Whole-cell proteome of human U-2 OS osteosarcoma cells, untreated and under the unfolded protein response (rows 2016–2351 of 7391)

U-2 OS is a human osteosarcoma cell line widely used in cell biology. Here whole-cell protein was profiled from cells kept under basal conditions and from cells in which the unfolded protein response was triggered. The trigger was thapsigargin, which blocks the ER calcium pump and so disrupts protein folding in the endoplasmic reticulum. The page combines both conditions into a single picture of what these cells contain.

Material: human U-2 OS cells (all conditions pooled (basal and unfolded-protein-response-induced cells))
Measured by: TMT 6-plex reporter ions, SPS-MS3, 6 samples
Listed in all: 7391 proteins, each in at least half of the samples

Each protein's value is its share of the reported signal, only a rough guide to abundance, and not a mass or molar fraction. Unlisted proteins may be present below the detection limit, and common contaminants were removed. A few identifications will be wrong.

| gene | share (%) |
| --- | --- |
| NDUFV2 | 0.014 |
| SAFB2 | 0.014 |
| NDUFV1 | 0.014 |
| MAPK14 | 0.014 |
| SRP9 | 0.014 |
| UBE4A | 0.014 |
| PIGS | 0.014 |
| STOML2 | 0.014 |
| DCXR | 0.014 |
| PPP6R1 | 0.014 |
| ZMYM3 | 0.014 |
| NHERF2 | 0.014 |
| SACM1L | 0.014 |
| MAN2B1 | 0.014 |
| SMAD4 | 0.014 |
| RIPK1 | 0.014 |
| EXOSC2 | 0.014 |
| DDAH1 | 0.014 |
| PCID2 | 0.014 |
| CAV1 | 0.014 |
| FAHD2A | 0.014 |
| COPG2 | 0.014 |
| EXOC6B | 0.014 |
| GSDME | 0.014 |
| SIRT1 | 0.014 |
| GGCT | 0.014 |
| MCCC2 | 0.014 |
| PPP6C | 0.014 |
| SARS2 | 0.014 |
| TGOLN2 | 0.014 |
| SKIC8 | 0.014 |
| EXOC3 | 0.014 |
| DAB2 | 0.014 |
| CRTAP | 0.014 |
| ZNF326 | 0.014 |
| CC2D1A | 0.014 |
| TUBA3C | 0.014 |
| AK1 | 0.014 |
| RPL29 | 0.014 |
| SMG6 | 0.014 |
| PPIF | 0.014 |
| RABGGTA | 0.014 |
| SRSF3 | 0.014 |
| MRPL2 | 0.014 |
| BPNT2 | 0.014 |
| LAS1L | 0.014 |
| UPP1 | 0.014 |
| IRF2BP1 | 0.014 |
| ABRAXAS2 | 0.014 |
| GRWD1 | 0.014 |
| HDGFL2 | 0.014 |
| CSRP2 | 0.014 |
| CIAO1 | 0.014 |
| TAOK1 | 0.014 |
| YY1 | 0.014 |
| TBC1D10B | 0.014 |
| ANKRD17 | 0.014 |
| ACTL6A | 0.014 |
| H1-0 | 0.014 |
| FHL3 | 0.014 |
| COG4 | 0.014 |
| ZWILCH | 0.014 |
| ADD3 | 0.014 |
| RHOT2 | 0.014 |
| HGH1 | 0.014 |
| STAM2 | 0.014 |
| RPIA | 0.014 |
| SEC23B | 0.014 |
| PALM | 0.014 |
| CSTF2 | 0.014 |
| MAPKAPK2 | 0.014 |
| MRPL11 | 0.014 |
| SLC25A5 | 0.014 |
| DHFR | 0.014 |
| GLYR1 | 0.014 |
| ARMC1 | 0.014 |
| CTNNBL1 | 0.014 |
| TSPYL5 | 0.014 |
| GLUD1 | 0.014 |
| CAMK2G | 0.014 |
| THOC1 | 0.014 |
| RBM15 | 0.014 |
| CACUL1 | 0.014 |
| TAF6 | 0.014 |
| EPHB2 | 0.014 |
| PDXK | 0.014 |
| RPL13 | 0.014 |
| CSNK1A1 | 0.014 |
| RPRD1B | 0.014 |
| PTRH2 | 0.014 |
| CELF1 | 0.014 |
| ACP1 | 0.014 |
| AARS2 | 0.014 |
| POGLUT3 | 0.014 |
| MRTFB | 0.014 |
| CDK6 | 0.014 |
| AARSD1 | 0.014 |
| AKR7A2 | 0.014 |
| GNAS | 0.014 |
| WDR26 | 0.014 |
| G3BP2 | 0.014 |
| PAFAH1B3 | 0.014 |
| H2BC26 | 0.014 |
| IKBKG | 0.014 |
| RIN1 | 0.014 |
| CETN2 | 0.014 |
| PEX19 | 0.014 |
| NR3C1 | 0.014 |
| GINS3 | 0.014 |
| DHCR7 | 0.014 |
| PFDN2 | 0.014 |
| SMARCAD1 | 0.014 |
| DENR | 0.014 |
| PIK3C3 | 0.014 |
| GPC1 | 0.014 |
| IFIT5 | 0.014 |
| MBOAT7 | 0.014 |
| RAP1GAP2 | 0.014 |
| CHAF1B | 0.014 |
| BAZ1A | 0.014 |
| TELO2 | 0.014 |
| ZNF609 | 0.014 |
| TUBB3 | 0.014 |
| RPS20 | 0.014 |
| FADS2 | 0.014 |
| PPA2 | 0.014 |
| SORBS3 | 0.014 |
| NSA2 | 0.014 |
| TBC1D4 | 0.014 |
| PACSIN3 | 0.014 |
| PPP3CA | 0.014 |
| COG7 | 0.014 |
| MED1 | 0.014 |
| PPP4R3A | 0.014 |
| ADPRS | 0.014 |
| PHIP | 0.014 |
| WTAP | 0.014 |
| POLR2C | 0.014 |
| LGALS3BP | 0.013 |
| TCAF1 | 0.013 |
| HECTD3 | 0.013 |
| RRP36 | 0.013 |
| P3H4 | 0.013 |
| DNAJC17 | 0.013 |
| TOR1AIP1 | 0.013 |
| NENF | 0.013 |
| SEC22B | 0.013 |
| NSMCE3 | 0.013 |
| NT5DC2 | 0.013 |
| TRIM21 | 0.013 |
| CAPG | 0.013 |
| GUF1 | 0.013 |
| H1-4 | 0.013 |
| MTRR | 0.013 |
| TOPBP1 | 0.013 |
| STX8 | 0.013 |
| COX5B | 0.013 |
| ARFGEF2 | 0.013 |
| PRKCD | 0.013 |
| ERGIC3 | 0.013 |
| AAAS | 0.013 |
| VRK2 | 0.013 |
| STAM | 0.013 |
| GNAI3 | 0.013 |
| PDPR | 0.013 |
| SETD2 | 0.013 |
| USP3 | 0.013 |
| SCYL1 | 0.013 |
| UBXN7 | 0.013 |
| DDOST | 0.013 |
| HEATR5B | 0.013 |
| KRR1 | 0.013 |
| HSPA12A | 0.013 |
| ZRANB2 | 0.013 |
| ORC3 | 0.013 |
| PTBP2 | 0.013 |
| STAT5B | 0.013 |
| HOMER3 | 0.013 |
| MSTO1 | 0.013 |
| ANKLE2 | 0.013 |
| VPS33B | 0.013 |
| ANKHD1 | 0.013 |
| IMP3 | 0.013 |
| ATP5PB | 0.013 |
| CBSL | 0.013 |
| WASL | 0.013 |
| UBL4A | 0.013 |
| SBNO1 | 0.013 |
| WDR48 | 0.013 |
| COL6A1 | 0.013 |
| DAP3 | 0.013 |
| PPCS | 0.013 |
| HDHD2 | 0.013 |
| PRKRA | 0.013 |
| SMARCD1 | 0.013 |
| RCN3 | 0.013 |
| RRM2B | 0.013 |
| NCS1 | 0.013 |
| TIPRL | 0.013 |
| ZNF318 | 0.013 |
| EARS2 | 0.013 |
| DNAJC21 | 0.013 |
| MORF4L1 | 0.013 |
| TACC1 | 0.013 |
| SDF4 | 0.013 |
| CDC34 | 0.013 |
| MOCS3 | 0.013 |
| NOP14 | 0.013 |
| KIF22 | 0.013 |
| PSMB2 | 0.013 |
| HPRT1 | 0.013 |
| RBMX | 0.013 |
| VPS26A | 0.013 |
| NOL8 | 0.013 |
| ATM | 0.013 |
| PTPN2 | 0.013 |
| ELP3 | 0.013 |
| SIPA1 | 0.013 |
| USP28 | 0.013 |
| ARPC4 | 0.013 |
| PQBP1 | 0.013 |
| RBM8A | 0.013 |
| NCK2 | 0.013 |
| ARHGAP12 | 0.013 |
| DUSP3 | 0.013 |
| DIAPH3 | 0.013 |
| GAR1 | 0.013 |
| TASOR | 0.013 |
| PSMB4 | 0.013 |
| NPM3 | 0.013 |
| HSPA13 | 0.013 |
| CHML | 0.013 |
| PSMB6 | 0.013 |
| TBC1D15 | 0.013 |
| SEPTIN6 | 0.013 |
| KRI1 | 0.013 |
| MRPS30 | 0.013 |
| STK3 | 0.013 |
| WASHC4 | 0.013 |
| NADK2 | 0.013 |
| RIOX1 | 0.013 |
| STK10 | 0.013 |
| NDUFS3 | 0.013 |
| HNRNPH1 | 0.013 |
| ERCC2 | 0.013 |
| WDR5 | 0.013 |
| HIBADH | 0.013 |
| ARFGAP3 | 0.013 |
| STT3B | 0.013 |
| ARIH1 | 0.013 |
| DNAJB5 | 0.013 |
| KLC4 | 0.013 |
| RPRD2 | 0.013 |
| SPG21 | 0.013 |
| PLK1 | 0.013 |
| CASP8 | 0.013 |
| MAGEC1 | 0.013 |
| PPP2R1B | 0.013 |
| NEDD1 | 0.013 |
| CWC15 | 0.013 |
| NSD2 | 0.013 |
| POLR1G | 0.013 |
| RDH11 | 0.013 |
| IFT74 | 0.013 |
| TXLNG | 0.013 |
| PTPRF | 0.013 |
| BCAT2 | 0.013 |
| UTP3 | 0.013 |
| HEXB | 0.013 |
| TMF1 | 0.013 |
| NUBP1 | 0.013 |
| RRP15 | 0.013 |
| ADAM9 | 0.013 |
| HPF1 | 0.013 |
| ATP1B1 | 0.013 |
| MRPL19 | 0.013 |
| PPIL2 | 0.013 |
| UBE2T | 0.013 |
| PHF5A | 0.013 |
| MAIP1 | 0.013 |
| UBR2 | 0.012 |
| CENPE | 0.012 |
| L1CAM | 0.012 |
| PARP10 | 0.012 |
| RAP2B | 0.012 |
| MRPL15 | 0.012 |
| MAGED1 | 0.012 |
| SQLE | 0.012 |
| PDLIM2 | 0.012 |
| GSPT2 | 0.012 |
| ABR | 0.012 |
| SH3BP4 | 0.012 |
| PPT1 | 0.012 |
| SLC12A7 | 0.012 |
| RBM34 | 0.012 |
| NT5C | 0.012 |
| DCTPP1 | 0.012 |
| SNAP29 | 0.012 |
| NGLY1 | 0.012 |
| WDR77 | 0.012 |
| PIP4K2C | 0.012 |
| METAP2 | 0.012 |
| PML | 0.012 |
| EIF2B5 | 0.012 |
| CHLSN | 0.012 |
| PPFIA1 | 0.012 |
| NTM | 0.012 |
| PSMD4 | 0.012 |
| SLC1A5 | 0.012 |
| TP53RK | 0.012 |
| SPEN | 0.012 |
| FUNDC2 | 0.012 |
| HDHD5 | 0.012 |
| EMC8 | 0.012 |
| SEC24B | 0.012 |
| CMBL | 0.012 |
| LZIC | 0.012 |
| PSMD9 | 0.012 |
| NOC4L | 0.012 |
| FAF2 | 0.012 |
| ABHD12 | 0.012 |
| LGALS3 | 0.012 |
| HMGB3 | 0.012 |
| HDAC6 | 0.012 |
| SPATS2 | 0.012 |
| SERPINB1 | 0.012 |
| MIDEAS | 0.012 |
| LANCL1 | 0.012 |
| SRI | 0.012 |
| L2HGDH | 0.012 |
| TXN | 0.012 |
| CTSC | 0.012 |
| HERC4 | 0.012 |
| TRIOBP | 0.012 |
| SLC27A4 | 0.012 |
| LIMCH1 | 0.012 |